Plasma metabolites in 129S6/SvEvTac mice on high-fat diet versus chow

129S6/SvEvTac mice were kept on normal chow or fed a 60% fat diet from 7 to 11 weeks of age. The high-fat group also received placebo in its drinking water, as the control arm of an antibiotic experiment. Plasma was collected after a 2-hour fast, and polar metabolites were measured by hydrophilic-interaction LC-MS in positive ion mode.

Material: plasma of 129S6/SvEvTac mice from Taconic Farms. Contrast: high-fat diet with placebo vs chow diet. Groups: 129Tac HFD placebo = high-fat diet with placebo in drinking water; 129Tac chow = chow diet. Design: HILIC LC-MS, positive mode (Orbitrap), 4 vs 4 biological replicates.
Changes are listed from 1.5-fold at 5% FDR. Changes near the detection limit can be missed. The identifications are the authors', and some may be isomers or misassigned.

Of 92 compounds compared, 5 were higher and 11 lower in “129Tac HFD placebo” than in “129Tac chow”.

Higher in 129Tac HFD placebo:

| Compound | Fold | Replicates agreeing | q |
| --- | --- | --- | --- |
| CAR 18:0 | 2.4× | 4/4 | 0.01 |
| Anthranilic acid | 2× | 4/4 | 0.02 |
| Deoxycytidine | 2× | 4/4 | 0.02 |
| Cytosine | 1.8× | 4/4 | 0.02 |
| Valine | 1.5× | 4/4 | 0.05 |

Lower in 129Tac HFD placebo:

| Compound | Fold | Replicates agreeing | q |
| --- | --- | --- | --- |
| CAR 9:0 | 9× | 4/4 | 0.01 |
| CAR 7:0 | 5.1× | 3/3 | 0.02 |
| Trimethylamine N-oxide | 4.5× | 4/4 | 0.01 |
| CAR 6:0 | 3.8× | 4/4 | 0.02 |
| CAR 4:0 | 3.3× | 4/4 | 0.01 |
| 1-Methylnicotinamide | 2× | 4/4 | 0.02 |
| Acetylcholine | 1.8× | 4/4 | 0.01 |
| Thyroxine | 1.7× | 4/4 | 0.02 |
| Dimethylglycine | 1.7× | 4/4 | 0.04 |
| Betaine | 1.7× | 4/4 | 0.02 |
| CAR 2:0 | 1.6× | 4/4 | 0.02 |

Short and medium-chain acylcarnitines, including the odd-chain C7 and C9 species, are markedly lower on the high-fat diet, whereas stearoylcarnitine (C18:0) rises. Betaine, dimethylglycine and trimethylamine N-oxide also fall, which could reflect differences in dietary choline and betaine and in microbial methylamine production. The two diets differ in plant content and carbohydrate as well as in fat.